**TECPR2, Tectonin beta-propeller repeat-containing protein 2 in Homo sapiens [O15040]**

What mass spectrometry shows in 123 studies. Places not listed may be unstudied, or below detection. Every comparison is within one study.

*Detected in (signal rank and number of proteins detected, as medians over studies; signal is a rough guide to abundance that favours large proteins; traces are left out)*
- metastatic pancreatic ductal adenocarcinoma tumor | no. 1200 of 7000 (1 study)
- prostate cancer cells | no. 1800 of 9600 (1 study)
- prefrontal cortex | no. 2300 of 8500 (1 study)
- frontal cortex | no. 2300 of 5500 (2 studies, 1900 to 2600)
- pancreas | no. 2600 of 6300 (2 studies, 1100 to 4100)
- HFFF2 cells | no. 2700 of 6700 (1 study)
- IMR-90 cells | no. 2900 of 7500 (1 study)
- neutrophils | no. 2000 of 2900 (1 study)
- Hs 578T cells | no. 2700 of 5500 (1 study)
- HFFF2 cells (Homo sapiens with Human betaherpesvirus 5) | no. 3100 of 6800 (1 study)
- mesangial cells | no. 3100 of 6800 (1 study)
- blood neutrophils | no. 2600 of 4500 (3 studies, 2200 to 2800)
- foreskin fibroblasts | no. 3300 of 7200 (1 study)
- MRC-5 cells (Homo sapiens with Simian adenovirus Y25 with Severe acute respiratory syndrome coronavirus 2) | no. 3000 of 5900 (1 study)
- MDA-MB-468 cells | no. 4100 of 11000 (1 study)
- choroid plexus organoids | no. 3200 of 6300 (1 study)
- MRC-5 cells | no. 3100 of 5900 (1 study)
- brain | no. 3000 of 5500 (2 studies, 2900 to 3100)
- cerebral cortex | no. 3200 of 6200 (2 studies, 3100 to 3300)
- iPSC-derived retinal pigment epithelium | no. 3600 of 7600 (1 study)
- NCI-H929 cells | no. 3800 of 8500 (1 study)
- dermal fibroblasts | no. 3600 of 7100 (2 studies, 3100 to 4100)
- midbrain organoids | no. 3300 of 6300 (1 study)
- substantia nigra | no. 3000 of 5000 (2 studies, 2800 to 3200)
- kidney tubular epithelial cells | no. 4100 of 9200 (1 study)
- A2780 cells | no. 3800 of 7300 (1 study)
- iPSC-derived neuronal cells | no. 3800 of 7600 (1 study)
- hippocampus | no. 3100 of 4800 (1 study)
- iPSC-derived cortical neurons | no. 3000 of 4600 (1 study)
- induced neurons | no. 3900 of 7600 (3 studies, 3700 to 5200)
- embryoid bodies | no. 3900 of 7200 (1 study)
- BT-474 cells | no. 3400 of 5600 (1 study)
- white matter | no. 3900 of 6900 (1 study)
- glioblastoma | no. 4200 of 8300 (2 studies, 3800 to 4700)
- MCF-7 cells | no. 3700 of 6400 (2 studies, 2400 to 5100)
- TIG-3 cells | no. 3800 of 6700 (1 study)
- HFFF-TERT fibroblasts | no. 3900 of 6900 (2 studies)
- fibroblasts | no. 4000 of 7300 (1 study)
- fibroblasts (Homo sapiens with Murine respirovirus) | no. 4000 of 7300 (1 study)
- PC-3 cells | no. 4500 of 9000 (1 study)
- lentoid bodies | no. 4500 of 8700 (1 study)
- iPSC-derived neurons | no. 4200 of 7600 (2 studies, 4100 to 4200)
- Jurkat cells | no. 4200 of 7700 (1 study)
- induced pluripotent stem cells | no. 4400 of 8400 (2 studies, 4200 to 4700)
- D283 Med cells | no. 4800 of 9600 (1 study)
- iPSC-derived dopaminergic neurons | no. 4600 of 8800 (1 study)
- MDA-MB-231 cells | no. 4200 of 7000 (6 studies, 3000 to 6400)
- Calu-3 cells (Homo sapiens with Severe acute respiratory syndrome coronavirus 2) | no. 4300 of 7400 (1 study)
- SUM159PT cells | no. 3900 of 6000 (2 studies)
- GP2d cells | no. 4100 of 6700 (1 study)
- H1299 cells | no. 4400 of 7500 (2 studies, 3600 to 5200)
- THP-1 macrophages | no. 4300 of 7100 (1 study)
- NCI-H660 cells | no. 5000 of 9500 (1 study)
- THP-1 macrophages (Homo sapiens with Vaccinia virus) | no. 4400 of 7200 (1 study)
- hippocampal graft (Homo sapiens with Mus musculus) | no. 4500 of 7600 (1 study)
- 1321N1 cells | no. 5300 of 11000 (1 study)
- T47D cells | no. 3900 of 5600 (1 study)
- cerebral organoids | no. 4500 of 7500 (3 studies, 3600 to 5300)
- iPSC-derived astrocytes | no. 4400 of 6900 (2 studies, 4000 to 4700)
- Merkel cell carcinoma xenograft tumor (Homo sapiens with Mus musculus) | no. 5400 of 11000 (1 study)
- iPSC-derived neural cells | no. 4900 of 8300 (1 study)
- SW480 cells | no. 5000 of 8500 (2 studies, 4900 to 5000)
- iPSC-derived cardiomyocytes | no. 5700 of 11000 (1 study)
- cortical organoids | no. 4200 of 6100 (1 study)
- LM2 cells | no. 4700 of 7400 (1 study)
- urothelial cells | no. 4800 of 7500 (1 study)
- lung | no. 5500 of 9800 (2 studies, 5300 to 5700)
- Mast97 cells | no. 5200 of 8700 (1 study)
- urothelial cells (Homo sapiens with BK polyomavirus) | no. 4900 of 7500 (1 study)
- renal proximal tubular epithelial cells (Homo sapiens with BK polyomavirus) | no. 4900 of 7500 (1 study)
- HepG2 cells | no. 5000 of 8100 (2 studies, 4500 to 5600)
- endothelial colony forming cells | no. 5100 of 8300 (1 study)
- SW620 cells | no. 5000 of 7900 (1 study)
- JJN-3 cells | no. 5200 of 8400 (1 study)
- embryonic stem cells | no. 5500 of 9300 (2 studies, 4600 to 6300)
- HEK293 cells | no. 6000 of 11000 (1 study)
- iPSC-derived astrocytes (Homo sapiens with JC polyomavirus) | no. 5000 of 7600 (1 study)
- SH-SY5Y cells | no. 5400 of 8700 (5 studies, 4300 to 6500)
- renal proximal tubular epithelial cells | no. 5100 of 7500 (1 study)
- retinal pigment epithelium | no. 4900 of 7100 (1 study)
- Huh7 cells | no. 6200 of 11000 (1 study)
- head and neck squamous cell carcinoma tumor | no. 5700 of 9200 (1 study)
- valve interstitial cells | no. 5200 of 7600 (1 study)
- HCT116 cells | no. 5700 of 9000 (2 studies, 4500 to 6800)
- HFFF-TERT fibroblasts (Homo sapiens with Human betaherpesvirus 5) | no. 5300 of 7800 (1 study)
- HUVEC | no. 5600 of 8500 (1 study)
- MAST109 cells | no. 5700 of 8700 (1 study)
- LNCaP cells | no. 5800 of 8800 (1 study)
- HEK293T cells | no. 5900 of 8900 (2 studies, 5500 to 6200)
- HT-1080 cells | no. 5900 of 8900 (1 study)
- lung endothelial cells | no. 5800 of 8500 (1 study)
- cardiac endothelial cells | no. 5800 of 8400 (1 study)
- U2OS cells | no. 6000 of 8700 (1 study)
- KCNR cells | no. 6000 of 8700 (1 study)
- SK-MEL-28 cells | no. 6900 of 11000 (1 study)
- LS180 cells | no. 7100 of 11000 (1 study)

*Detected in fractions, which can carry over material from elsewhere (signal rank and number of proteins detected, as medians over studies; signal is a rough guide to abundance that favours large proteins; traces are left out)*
- angular gyrus, sarkosyl-insoluble fraction | no. 1700 of 7500 (1 study)

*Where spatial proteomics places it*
- cytosol | NCI-H2009 cells, HEK293 cells
- cytosol, including cytoskeleton | HCC827 cells, NCI-H322 cells

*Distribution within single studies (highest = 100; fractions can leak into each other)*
- HCC1419 cells 100, MDA-MB-157 cells 68, MCF7 cells 65, T47D cells 64, down to BT-20 cells 34
- foreskin fibroblasts 100, embryoid bodies 65, embryonic stem cells 58
- MN-60 cells 100, NALM-16 cells 95, TALL-104 cells 82, BE-13 cells 79, down to TANOUE cells 35

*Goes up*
- SARS-CoV-2 infection (24 h) vs mock, in human Calu-3 cells: 1.6× (n=3)
- cortical organoids (IDMA medium) vs undifferentiated iPSCs, in 10-week cortical organoids differentiated from human induced pluripotent stem cells vs human induced pluripotent stem cells (UCLiOO017-A-1 line): 2.8× (n=3)
- embryoid body differentiation vs undifferentiated stem cells, in embryoid bodies differentiated from human HS980 embryonic stem cells vs human HS980 embryonic stem cells: 1.4× (n=3)
- YRDC knockdown vs control knockdown, both in high threonine medium, in human GSC456 glioblastoma stem cells: 1.5× (n=4)
- chronic heat stress 39 °C for 4 days vs 37 °C, Hsp90α knockout, in human HEK293T cells: 1.6× (n=3)
- miR-34a vs negative control siRNA, in human HEK293T cells: 1.4× (n=5)
- abasic-modified miR-34a vs negative control siRNA, in human HEK293T cells: 1.4× (n=5)
- Ngn2-induced neurons (18 days) vs hiPSCs, in human hiPSC-derived Ngn2-induced neurons vs human hiPSCs: 11× (n=2)
- day 2 vs day 0 of neuronal differentiation, in H9 human embryonic stem cells differentiating into induced neurons by NGN2 induction: 1.3× (n=2)
- day 4 vs day 0 of neuronal differentiation, in H9 human embryonic stem cells differentiating into induced neurons by NGN2 induction: 1.4× (n=2)
- day 6 vs day 0 of neuronal differentiation, in H9 human embryonic stem cells differentiating into induced neurons by NGN2 induction: 1.4× (n=2)
- day 8 vs day 0 of neuronal differentiation, in H9 human embryonic stem cells differentiating into induced neurons by NGN2 induction: 1.6× (n=2); this study has 3 more such comparisons
- ATG12 knockout vs wild type, in human H9 embryonic stem cell-derived induced neurons at day 20 of differentiation: 1.3× (n=4)
- day 14 of neuronal induction vs undifferentiated iPSCs, in human iPSC-derived cells carrying doxycycline-inducible NGN2, cultured feeder-free: 1.5× (n=3)
- day 17 of differentiation vs day 0, in human induced pluripotent stem cells differentiated into keratinocytes in culture: 1.6× (n=5)
- day 10 of neuronal differentiation vs undifferentiated iPSCs, in human KOLF2.1J iPSCs differentiated into neurons in culture: 2.1× (n=5)
- day 14 of neuronal differentiation vs undifferentiated iPSCs, in human KOLF2.1J iPSCs differentiated into neurons in culture: 2.6× (n=5)
- day 21 of neuronal differentiation vs undifferentiated iPSCs, in human KOLF2.1J iPSCs differentiated into neurons in culture: 2.6× (n=5)
- day 28 of neuronal differentiation vs undifferentiated iPSCs, in human KOLF2.1J iPSCs differentiated into neurons in culture: 2.3× (n=5)
- TGF-β1 (10 days) vs untreated, in human MCF10A cells: 1.3× (n=2)
- long-term estrogen-deprived (LTED) cells in their own estrogen-free medium vs parental cells in normal medium, in human MCF7 breast cancer cells: 1.8× (n=3)
- palbociclib (7 days) vs DMSO, in serum-containing medium, in human MDA-MB-231 breast cancer cells: 1.4× (n=2)
- palbociclib (7 days) vs DMSO, serum-free medium for the last 24 h, in human MDA-MB-231 breast cancer cells: 1.4× (n=3)
- PC3 prostate cancer cells vs benign RWPE-1 cells, both in MEM, in human PC3 prostate cancer cells vs human RWPE-1 benign prostate epithelial cells: 2× (n=3)
- day 3 vs day 0 of neuronal induction, 2D culture, in human ReNcell neural stem cells differentiated into neurons: 1.4× (n=2)
- day 8 vs day 0 of neuronal induction, 2D culture, in human ReNcell neural stem cells differentiated into neurons: 1.5× (n=2)
- differentiated vs undifferentiated, wild type, in human SH-SY5Y neuroblastoma cells: 2.1× (n=3)

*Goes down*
- triple-negative breast tumor vs matched adjacent non-tumor tissue, in surgically resected breast tissue from patients with triple-negative breast cancer: 1.8× (n=9)
- hypoxia (1% O2, 1 week) vs normoxia (21% O2), in human HEK293 wild-type cells: quantified only in Normoxia (n=3)
- HNF4A DNA-binding domain deletion vs wild type, at day 9, in hepatic progenitor cells (day 9 of differentiation) derived from human embryonic stem cells: quantified only in Day 9 WT (n=4)
- diclofenac plus interleukin-6 vs interleukin-6 alone, in human HepG2 hepatoma cells: 1.6× (n=3)
- diclofenac vs DMSO vehicle, in human HepG2 hepatoma cells: 1.5× (n=3)
- DMAG-17 (3 days) vs untreated, in proliferative early-passage human IMR90 lung fibroblasts: 2.2× (n=3)
- day 7 of differentiation vs day 0 iPSCs, in human Ff-I01 iPSCs differentiated into hepatocyte-like cells in 2D culture: 1.5× (n=3)
- day 21 of differentiation vs day 0 iPSCs, in human Ff-I01 iPSCs differentiated into hepatocyte-like cells in 2D culture: 1.7× (n=3)
- LNCaP prostate cancer cells vs benign RWPE-1 cells, both in MEM, in human LNCaP prostate cancer cells vs human RWPE-1 benign prostate epithelial cells: 2.1× (n=3)
- 10 µM TBBPA vs DMSO (8 days), in in vitro differentiated human SGBS adipocytes: 1.5× (n=4)

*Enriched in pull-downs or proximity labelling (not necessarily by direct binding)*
- FLAG-GABARAPL1 pull-down vs control, in anti-FLAG pull-downs from human HEK293T cells: quantified only in GABARAPL1 WT (n=2)

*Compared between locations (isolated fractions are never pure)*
- late vs early endosomes, infected without amphotericin B, in Homo sapiens A549 cells: 1.5× higher (n=3)
- isolated cerebral vessels vs bulk cortical tissue, in cortical brain tissue of healthy adult humans: 4.8× lower (n=4)
- fibroblasts vs iPSCs, in Homo sapiens: 1.7× higher (n=3)
- foreskin fibroblasts vs H9 embryonic stem cells, in Homo sapiens: 1.7× higher (n=3)
- nucleus vs whole cell input, in human neural stem cells: 1.9× lower (n=4)
- nucleus vs cytosol, in human neural stem cells: 1.8× lower (n=4)

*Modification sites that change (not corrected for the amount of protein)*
- S408 phosphorylation (O15040): Prostetin (250 nM, 1 h) vs DMSO, both stimulated with bFGF, in human D425 medulloblastoma cells: 1.5× higher (n=3)
- S448 and/or S449 phosphorylation (O15040): CT45 siRNA vs control siRNA, carboplatin, in human 59M ovarian cancer cells: 1.7× higher (n=4)
- T726 phosphorylation (O15040): 10% serum (10 min) vs untreated, in human BT-474 cells: 2.6× higher (n=4)
- T726 phosphorylation (O15040): 10% serum (10 min) vs untreated, in human cardiac myocytes (HCM) in culture: 2.4× higher (n=4)
- T726 phosphorylation (O15040): 10% serum (10 min) vs untreated, in human DLD-1 cells: 2.8× higher (n=4)
- T726 phosphorylation (O15040): Salmonella infection (30 min) vs uninfected, in human HCT116 cells: 4.6× higher (n=3)
- T726 phosphorylation (O15040): Salmonella infection (2 h) vs uninfected, in human HCT116 cells: 2.6× higher (n=3)
- T726 phosphorylation (O15040): Salmonella infection for 2 h vs 30 min, in human HCT116 cells: 1.7× lower (n=3)
- T726 phosphorylation (O15040): 10% serum (10 min) vs untreated, in human ML-1 cells: 1.9× higher (n=4)